## Proteome of human A549 lung cells infected with influenza A virus WSN after control siRNA (rows 1–285 of 8554)

A549 cells, a human lung adenocarcinoma line often used as a model of airway epithelium, were transfected with a non-targeting control siRNA and three days later infected with the laboratory influenza A strain WSN (H1N1) at high multiplicity. They were harvested 14 hours after infection, lysed in a strong buffer, digested with trypsin and quantified by TMT-labelled, fractionated LC-MS/MS. These cells were the reference for knockdowns of host factors in the ER–Golgi route that the viral haemagglutinin follows as its glycans mature.

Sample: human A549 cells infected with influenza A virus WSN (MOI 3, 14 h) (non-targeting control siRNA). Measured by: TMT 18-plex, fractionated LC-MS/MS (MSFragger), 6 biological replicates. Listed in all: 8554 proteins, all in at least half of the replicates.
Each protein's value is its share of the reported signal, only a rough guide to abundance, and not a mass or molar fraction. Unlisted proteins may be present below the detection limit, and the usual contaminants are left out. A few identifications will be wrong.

| rank | gene name | description | abundance (ppm) |
| --- | --- | --- | --- |
| 1 | KRT8 | Keratin, type II cytoskeletal 8 | 52000 |
| 2 | H4C1 | Histone H4 | 28000 |
| 3 | KRT18 | Keratin, type I cytoskeletal 18 | 19000 |
| 4 | ANXA2 | Annexin A2 | 14000 |
| 5 | NPM1 | Nucleophosmin | 11000 |
| 6 | PLEC | Plectin | 11000 |
| 7 | H1-3 | Histone H1.3 | 10000 |
| 8 | HSPD1 | 60 kDa heat shock protein, mitochondrial | 10000 |
| 9 | H2BC26 | Histone H2B type 3-B | 8100 |
| 10 | VIM | Vimentin | 7900 |
| 11 | H3-3A | Histone H3.3 | 7800 |
| 12 | ALDH1A1 | Aldehyde dehydrogenase 1A1 | 7200 |
| 13 | ACTN4 | Alpha-actinin-4 | 7000 |
| 14 | HSPA5 | Endoplasmic reticulum chaperone BiP | 6800 |
| 15 | HSPE1 | 10 kDa heat shock protein, mitochondrial | 6700 |
| 16 | AHNAK | Neuroblast differentiation-associated protein AHNAK | 6300 |
| 17 | HSPA9 | Stress-70 protein, mitochondrial | 5700 |
| 18 | FLNA | Filamin-A | 5600 |
| 19 | NCL | Nucleolin | 5600 |
| 20 | HNRNPA2B1 | Heterogeneous nuclear ribonucleoproteins A2/B1 | 5400 |
| 21 | KRT7 | Keratin, type II cytoskeletal 7 | 5400 |
| 22 | HNRNPM | Heterogeneous nuclear ribonucleoprotein M | 5100 |
| 23 | FLNB | Filamin-B | 4900 |
| 24 | HNRNPU | Heterogeneous nuclear ribonucleoprotein U | 4700 |
| 25 | H2AZ1 | Histone H2A.Z | 4300 |
| 26 | P4HB | Protein disulfide-isomerase | 4100 |
| 27 | TKT | Transketolase | 4000 |
| 28 | ATP5F1A | ATP synthase F(1) complex subunit alpha, mitochondrial | 4000 |
| 29 | HSPA8 | Heat shock cognate 71 kDa protein | 4000 |
| 30 | GAPDH | Glyceraldehyde-3-phosphate dehydrogenase | 3900 |
| 31 | H2AC21 | Histone H2A type 2-B | 3900 |
| 32 | DDX21 | Nucleolar RNA helicase 2 | 3800 |
| 33 | AKR1B10 | Aldo-keto reductase family 1 member B10 | 3800 |
| 34 | LMNA | Prelamin-A/C | 3800 |
| 35 | PKM | Pyruvate kinase PKM | 3600 |
| 36 | PRKDC | DNA-dependent protein kinase catalytic subunit | 3400 |
| 37 | HNRNPL | Heterogeneous nuclear ribonucleoprotein L | 3300 |
| 38 | HNRNPC | Heterogeneous nuclear ribonucleoproteins C1/C2 | 3200 |
| 39 | SLC25A5 | ADP/ATP translocase 2 | 3100 |
| 40 | EEF1A1 | Elongation factor 1-alpha 1 | 3000 |
| 41 | HSP90AB1 | Heat shock protein HSP 90-beta | 2900 |
| 42 | HSP90B1 | Endoplasmin | 2900 |
| 43 | ANXA4 | Annexin A4 | 2800 |
| 44 | MDH2 | Malate dehydrogenase, mitochondrial | 2800 |
| 45 | SPTAN1 | Spectrin alpha chain, non-erythrocytic 1 | 2800 |
| 46 | SPTBN1 | Spectrin beta chain, non-erythrocytic 1 | 2600 |
| 47 | HNRNPA1 | Heterogeneous nuclear ribonucleoprotein A1 | 2500 |
| 48 | ANXA1 | Annexin A1 | 2500 |
| 49 | ENO1 | Alpha-enolase | 2300 |
| 50 | MYH9 | Myosin-9 | 2200 |
| 51 | LRPPRC | Leucine-rich PPR motif-containing protein, mitochondrial | 2200 |
| 52 | HNRNPK | Heterogeneous nuclear ribonucleoprotein K | 2100 |
| 53 | H1-4 | Histone H1.4 | 2100 |
| 54 | H2BC12L | Histone H2B type F-S | 2100 |
| 55 | H1-5 | Histone H1.5 | 2100 |
| 56 | PRSS1 | Serine protease 1 | 2000 |
| 57 | CPS1 | Carbamoyl-phosphate synthase [ammonia], mitochondrial | 2000 |
| 58 | GOT2 | Aspartate aminotransferase, mitochondrial | 2000 |
| 59 | HNRNPA0 | Heterogeneous nuclear ribonucleoprotein A0 | 2000 |
| 60 | PRDX1 | Peroxiredoxin-1 | 1900 |
| 61 | PDIA3 | Protein disulfide-isomerase A3 | 1900 |
| 62 | RPL3 | Large ribosomal subunit protein uL3 | 1900 |
| 63 | EEF2 | Elongation factor 2 | 1800 |
| 64 | PFN1 | Profilin-1 | 1800 |
| 65 | HNRNPA3 | Heterogeneous nuclear ribonucleoprotein A3 | 1800 |
| 66 | ATP5F1B | ATP synthase F(1) complex subunit beta, mitochondrial | 1800 |
| 67 | RRBP1 | Ribosome-binding protein 1 | 1800 |
| 68 | CLTC | Clathrin heavy chain 1 | 1800 |
| 69 | TUFM | Elongation factor Tu, mitochondrial | 1700 |
| 70 | DLD | Dihydrolipoyl dehydrogenase, mitochondrial | 1700 |
| 71 | G6PD | Glucose-6-phosphate 1-dehydrogenase | 1700 |
| 72 | TAF15 | TATA-binding protein-associated factor 2N | 1700 |
| 73 | HSP90AA1 | Heat shock protein HSP 90-alpha | 1700 |
| 74 | AKR1C2 | Aldo-keto reductase family 1 member C2 | 1700 |
| 75 | DDX5 | Probable ATP-dependent RNA helicase DDX5 | 1600 |
| 76 | DYNC1H1 | Cytoplasmic dynein 1 heavy chain 1 | 1600 |
| 77 | PPIB | Peptidyl-prolyl cis-trans isomerase B | 1600 |
| 78 | NONO | Non-POU domain-containing octamer-binding protein | 1600 |
| 79 | VDAC1 | Non-selective voltage-gated ion channel VDAC1 | 1600 |
| 80 | AKR1B1 | Aldo-keto reductase family 1 member B1 | 1600 |
| 81 | HSD17B4 | Peroxisomal multifunctional enzyme type 2 | 1600 |
| 82 | AHNAK2 | Protein AHNAK2 | 1600 |
| 83 | PDIA4 | Protein disulfide-isomerase A4 | 1600 |
| 84 | TPM4 | Tropomyosin alpha-4 chain | 1500 |
| 85 | TUBA1C | Tubulin alpha-1C chain | 1500 |
| 86 | HNRNPH1 | Heterogeneous nuclear ribonucleoprotein H | 1500 |
| 87 | H1-2 | Histone H1.2 | 1500 |
| 88 | PGK1 | Phosphoglycerate kinase 1 | 1500 |
| 89 | RPL7A | Large ribosomal subunit protein eL8 | 1500 |
| 90 | SLC3A2 | Amino acid transporter heavy chain SLC3A2 | 1500 |
| 91 | GPI | Glucose-6-phosphate isomerase | 1500 |
| 92 | CKAP4 | Cytoskeleton-associated protein 4 | 1500 |
| 93 | RPS8 | Small ribosomal subunit protein eS8 | 1400 |
| 94 | DHX9 | ATP-dependent RNA helicase A | 1400 |
| 95 | SND1 | Staphylococcal nuclease domain-containing protein 1 | 1400 |
| 96 | MYOF | Myoferlin | 1400 |
| 97 | XRCC6 | X-ray repair cross-complementing protein 6 | 1400 |
| 98 | RPL4 | Large ribosomal subunit protein uL4 | 1400 |
| 99 | RPS4X | Small ribosomal subunit protein eS4, X isoform | 1300 |
| 100 | RPL18A | Large ribosomal subunit protein eL20 | 1300 |
| 101 | RPL6 | Large ribosomal subunit protein eL6 | 1300 |
| 102 | YWHAE | 14-3-3 protein epsilon | 1300 |
| 103 | CALR | Calreticulin | 1300 |
| 104 | RBMX | RNA-binding motif protein, X chromosome | 1300 |
| 105 | ACLY | ATP-citrate synthase | 1300 |
| 106 | SYNCRIP | Heterogeneous nuclear ribonucleoprotein Q | 1300 |
| 107 | KRT19 | Keratin, type I cytoskeletal 19 | 1200 |
| 108 | DDX18 | ATP-dependent RNA helicase DDX18 | 1200 |
| 109 | S100A10 | Protein S100-A10 | 1200 |
| 110 | LDHA | L-lactate dehydrogenase A chain | 1200 |
| 111 | MATR3 | Matrin-3 | 1200 |
| 112 | ATP2A2 | Sarcoplasmic/endoplasmic reticulum calcium ATPase 2 | 1200 |
| 113 | ACTG1 | Actin, cytoplasmic 2 | 1200 |
| 114 | RAB11A | Ras-related protein Rab-11A | 1200 |
| 115 | UBA1 | Ubiquitin-like modifier-activating enzyme 1 | 1200 |
| 116 | VDAC2 | Non-selective voltage-gated ion channel VDAC2 | 1200 |
| 117 | TPR | Nucleoprotein TPR | 1200 |
| 118 | HNRNPR | Heterogeneous nuclear ribonucleoprotein R | 1100 |
| 119 | SRSF1 | Serine/arginine-rich splicing factor 1 | 1100 |
| 120 | CALM1 | Calmodulin-1 | 1100 |
| 121 | HADHA | Trifunctional enzyme subunit alpha, mitochondrial | 1100 |
| 122 | HNRNPD | Heterogeneous nuclear ribonucleoprotein D0 | 1100 |
| 123 | RPS3 | Small ribosomal subunit protein uS3 | 1100 |
| 124 | PHB2 | Prohibitin-2 | 1100 |
| 125 | RPS3A | Small ribosomal subunit protein eS1 | 1100 |
| 126 | LMNB1 | Lamin-B1 | 1100 |
| 127 | PGD | 6-phosphogluconate dehydrogenase, decarboxylating | 1100 |
| 128 | HSPA2 | Heat shock-related 70 kDa protein 2 | 1100 |
| 129 | CANX | Calnexin | 1100 |
| 130 | TPI1 | Triosephosphate isomerase | 1100 |
| 131 | KHSRP | Far upstream element-binding protein 2 | 1100 |
| 132 | NOLC1 | Nucleolar and coiled-body phosphoprotein 1 | 1100 |
| 133 | ALDOA | Fructose-bisphosphate aldolase A | 1100 |
| 134 | RRP9 | U3 small nucleolar RNA-interacting protein 2 | 1000 |
| 135 | MACF1 | Microtubule-actin cross-linking factor 1, isoforms 1/2/3/4/5 | 1000 |
| 136 | SFPQ | Splicing factor, proline- and glutamine-rich | 1000 |
| 137 | H2BC20P | Putative histone H2B type 2-C | 1000 |
| 138 | CYB5B | Cytochrome b5 type B | 1000 |
| 139 | RPS27A | Ubiquitin-ribosomal protein eS31 fusion protein | 1000 |
| 140 | RPL10A | Large ribosomal subunit protein uL1 | 1000 |
| 141 | ILF3 | Interleukin enhancer-binding factor 3 | 1000 |
| 142 | RPL21 | Large ribosomal subunit protein eL21 | 1000 |
| 143 | HSPA1A | Heat shock 70 kDa protein 1A | 1000 |
| 144 | UGDH | UDP-glucose 6-dehydrogenase | 1000 |
| 145 | IMMT | MICOS complex subunit MIC60 | 1000 |
| 146 | RPL18 | Large ribosomal subunit protein eL18 | 1000 |
| 147 | ATP1A1 | Sodium/potassium-transporting ATPase subunit alpha-1 | 990 |
| 148 | PPIA | Peptidyl-prolyl cis-trans isomerase A | 970 |
| 149 | CCT4 | T-complex protein 1 subunit delta | 970 |
| 150 | VCP | Transitional endoplasmic reticulum ATPase | 960 |
| 151 | KTN1 | Kinectin | 960 |
| 152 | RPS16 | Small ribosomal subunit protein uS9 | 960 |
| 153 | SNRNP200 | U5 small nuclear ribonucleoprotein 200 kDa helicase | 950 |
| 154 | RSL1D1 | Ribosomal L1 domain-containing protein 1 | 950 |
| 155 | TOP2A | DNA topoisomerase 2-alpha | 930 |
| 156 | S100A6 | Protein S100-A6 | 930 |
| 157 | MYO1B | Unconventional myosin-Ib | 910 |
| 158 | RPS9 | Small ribosomal subunit protein uS4 | 910 |
| 159 | SLC25A3 | Solute carrier family 25 member 3 | 910 |
| 160 | PABPC1 | Polyadenylate-binding protein 1 | 900 |
| 161 | HSPA4 | Heat shock 70 kDa protein 4 | 900 |
| 162 | EIF3A | Eukaryotic translation initiation factor 3 subunit A | 900 |
| 163 | TCOF1 | Treacle protein | 890 |
| 164 | LGALS1 | Galectin-1 | 890 |
| 165 | RPS19 | Small ribosomal subunit protein eS19 | 880 |
| 166 | TARDBP | TAR DNA-binding protein 43 | 880 |
| 167 | FASN | Fatty acid synthase | 860 |
| 168 | MCM6 | DNA replication licensing factor MCM6 | 860 |
| 169 | MSN | Moesin | 860 |
| 170 | IQGAP1 | Ras GTPase-activating-like protein IQGAP1 | 860 |
| 171 | MCM7 | DNA replication licensing factor MCM7 | 850 |
| 172 | PTBP1 | Polypyrimidine tract-binding protein 1 | 850 |
| 173 | NUMA1 | Nuclear mitotic apparatus protein 1 | 850 |
| 174 | CS | Citrate synthase, mitochondrial | 840 |
| 175 | HSD17B10 | 3-hydroxyacyl-CoA dehydrogenase type-2 | 830 |
| 176 | RANBP2 | E3 SUMO-protein ligase RanBP2 | 820 |
| 177 | RPN1 | Dolichyl-diphosphooligosaccharide--protein glycosyltransferase subunit 1 | 820 |
| 178 | S100A4 | Protein S100-A4 | 810 |
| 179 | PRPF8 | Pre-mRNA-processing-splicing factor 8 | 810 |
| 180 | XRCC5 | X-ray repair cross-complementing protein 5 | 800 |
| 181 | DDX46 | Probable ATP-dependent RNA helicase DDX46 | 800 |
| 182 | GANAB | Neutral alpha-glucosidase AB | 790 |
| 183 | TOP1 | DNA topoisomerase 1 | 780 |
| 184 | SUPT16H | FACT complex subunit SPT16 | 780 |
| 185 | BCAP31 | B-cell receptor-associated protein 31 | 780 |
| 186 | PDIA6 | Protein disulfide-isomerase A6 | 770 |
| 187 | RPS2 | Small ribosomal subunit protein uS5 | 760 |
| 188 | PARP1 | Poly [ADP-ribose] polymerase 1 | 760 |
| 189 | MACROH2A1 | Core histone macro-H2A.1 | 750 |
| 190 | ITGB1 | Integrin beta-1 | 740 |
| 191 | LDHB | L-lactate dehydrogenase B chain | 740 |
| 192 | RPS11 | Small ribosomal subunit protein uS17 | 740 |
| 193 | RPL7 | Large ribosomal subunit protein uL30 | 740 |
| 194 | MYBBP1A | Myb-binding protein 1A | 740 |
| 195 | RAB10 | Ras-related protein Rab-10 | 730 |
| 196 | HMGB1 | High mobility group protein B1 | 720 |
| 197 | DDX1 | ATP-dependent RNA helicase DDX1 | 720 |
| 198 | ADAR | Double-stranded RNA-specific adenosine deaminase | 720 |
| 199 | GLUD1 | Glutamate dehydrogenase 1, mitochondrial | 720 |
| 200 | H2AC4 | Histone H2A type 1-B/E | 720 |
| 201 | GOLGB1 | Golgin subfamily B member 1 | 720 |
| 202 | CCT3 | T-complex protein 1 subunit gamma | 720 |
| 203 | STIP1 | Stress-induced-phosphoprotein 1 | 720 |
| 204 | TIMM13 | Mitochondrial import inner membrane translocase subunit Tim13 | 710 |
| 205 | MYO1C | Unconventional myosin-Ic | 710 |
| 206 | EIF5A | Eukaryotic translation initiation factor 5A-1 | 710 |
| 207 | PRDX3 | Thioredoxin-dependent peroxide reductase, mitochondrial | 710 |
| 208 | RPL8 | Large ribosomal subunit protein uL2 | 700 |
| 209 | RPL5 | Large ribosomal subunit protein uL18 | 690 |
| 210 | ETFB | Electron transfer flavoprotein subunit beta | 690 |
| 211 | THRAP3 | Thyroid hormone receptor-associated protein 3 | 690 |
| 212 | POR | NADPH--cytochrome P450 reductase | 690 |
| 213 | SF3B1 | Splicing factor 3B subunit 1 | 680 |
| 214 | TPM1 | Tropomyosin alpha-1 chain | 680 |
| 215 | PSAP | Prosaposin | 680 |
| 216 | SF3A1 | Splicing factor 3A subunit 1 | 680 |
| 217 | RPL28 | Large ribosomal subunit protein eL28 | 680 |
| 218 | CALU | Calumenin | 670 |
| 219 | SF3B2 | Splicing factor 3B subunit 2 | 670 |
| 220 | SF3B3 | Splicing factor 3B subunit 3 | 660 |
| 221 | HNRNPH3 | Heterogeneous nuclear ribonucleoprotein H3 | 660 |
| 222 | HMGA1 | High mobility group protein HMG-I/HMG-Y | 660 |
| 223 | SHMT2 | Serine hydroxymethyltransferase, mitochondrial | 660 |
| 224 | PHB1 | Prohibitin 1 | 660 |
| 225 | MKI67 | Proliferation marker protein Ki-67 | 650 |
| 226 | TLN1 | Talin-1 | 650 |
| 227 | RPL23A | Large ribosomal subunit protein uL23 | 650 |
| 228 | NME1 | Nucleoside diphosphate kinase A | 650 |
| 229 | RPL13 | Large ribosomal subunit protein eL13 | 640 |
| 230 | NOP58 | Nucleolar protein 58 | 640 |
| 231 | FBL | rRNA 2'-O-methyltransferase fibrillarin | 640 |
| 232 | ILF2 | Interleukin enhancer-binding factor 2 | 630 |
| 233 | SAFB | Scaffold attachment factor B1 | 630 |
| 234 | RPS12 | Small ribosomal subunit protein eS12 | 630 |
| 235 | RPL26 | Large ribosomal subunit protein uL24 | 630 |
| 236 | CAST | Calpastatin | 630 |
| 237 | MDH1 | Malate dehydrogenase, cytoplasmic | 620 |
| 238 | ASPH | Aspartyl/asparaginyl beta-hydroxylase | 620 |
| 239 | HSPH1 | Heat shock protein 105 kDa | 620 |
| 240 | PDCD11 | Protein RRP5 homolog | 620 |
| 241 | HADHB | Trifunctional enzyme subunit beta, mitochondrial | 620 |
| 242 | FUBP1 | Far upstream element-binding protein 1 | 620 |
| 243 | S100A11 | Protein S100-A11 | 610 |
| 244 | IARS2 | Isoleucine--tRNA ligase, mitochondrial | 610 |
| 245 | EIF4A1 | Eukaryotic initiation factor 4A-I | 610 |
| 246 | BASP1 | Brain acid soluble protein 1 | 610 |
| 247 | SSB | Lupus La protein | 610 |
| 248 | DSP | Desmoplakin | 610 |
| 249 | HMGN2 | Non-histone chromosomal protein HMG-17 | 600 |
| 250 | DDX23 | Probable ATP-dependent RNA helicase DDX23 | 600 |
| 251 | RNF213 | E3 ubiquitin-protein ligase RNF213 | 600 |
| 252 | MAP1B | Microtubule-associated protein 1B | 600 |
| 253 | CHCHD3 | MICOS complex subunit MIC19 | 600 |
| 254 | HNRNPUL1 | Heterogeneous nuclear ribonucleoprotein U-like protein 1 | 590 |
| 255 | YWHAZ | 14-3-3 protein zeta/delta | 590 |
| 256 | CKAP5 | Cytoskeleton-associated protein 5 | 590 |
| 257 | EZR | Ezrin | 590 |
| 258 | HNRNPF | Heterogeneous nuclear ribonucleoprotein F | 590 |
| 259 | RPL27 | Large ribosomal subunit protein eL27 | 590 |
| 260 | TUBB3 | Tubulin beta-3 chain | 580 |
| 261 | LMNB2 | Lamin-B2 | 580 |
| 262 | AKR1C3 | Aldo-keto reductase family 1 member C3 | 580 |
| 263 | NOP56 | Nucleolar protein 56 | 580 |
| 264 | ECH1 | Delta(3,5)-Delta(2,4)-dienoyl-CoA isomerase, mitochondrial | 580 |
| 265 | HNRNPAB | Heterogeneous nuclear ribonucleoprotein A/B | 570 |
| 266 | ALDH3A1 | Aldehyde dehydrogenase, dimeric NADP-preferring | 570 |
| 267 | GSTP1 | Glutathione S-transferase P | 570 |
| 268 | RPL19 | Large ribosomal subunit protein eL19 | 570 |
| 269 | CCT8 | T-complex protein 1 subunit theta | 570 |
| 270 | RPS5 | Small ribosomal subunit protein uS7 | 570 |
| 271 | RPN2 | Dolichyl-diphosphooligosaccharide--protein glycosyltransferase subunit 2 | 570 |
| 272 | ETFA | Electron transfer flavoprotein subunit alpha, mitochondrial | 560 |
| 273 | ITPR3 | Inositol 1,4,5-trisphosphate-gated calcium channel ITPR3 | 560 |
| 274 | TRAP1 | Heat shock protein 75 kDa, mitochondrial | 560 |
| 275 | SRSF6 | Serine/arginine-rich splicing factor 6 | 560 |
| 276 | ECHS1 | Enoyl-CoA hydratase, mitochondrial | 550 |
| 277 | SUPT5H | Transcription elongation factor SPT5 | 550 |
| 278 | DDX39B | Spliceosome RNA helicase DDX39B | 540 |
| 279 | SMARCA5 | SWI/SNF-related matrix-associated actin-dependent regulator of chromatin subfamily A member 5 | 540 |
| 280 | HDLBP | Vigilin | 540 |
| 281 | CD44 | CD44 antigen | 530 |
| 282 | RAB18 | Ras-related protein Rab-18 | 530 |
| 283 | HNRNPCL1 | Heterogeneous nuclear ribonucleoprotein C-like 1 | 530 |
| 284 | NACA | Nascent polypeptide-associated complex subunit alpha, muscle-specific form | 530 |
| 285 | RPS6 | Small ribosomal subunit protein eS6 | 530 |

Keratin 8 tops the list, followed by histone H4 and keratin 18, with keratin 7 further down, as expected for a carcinoma line of epithelial origin. Core histones and histone H1 rank near the top because the strong lysis buffer solubilises chromatin. ALDH1A1 and AKR1B10 are unusually prominent, in keeping with A549's known high expression of these detoxifying enzymes. Values are each protein's percentage share of the total intensity, not absolute amounts.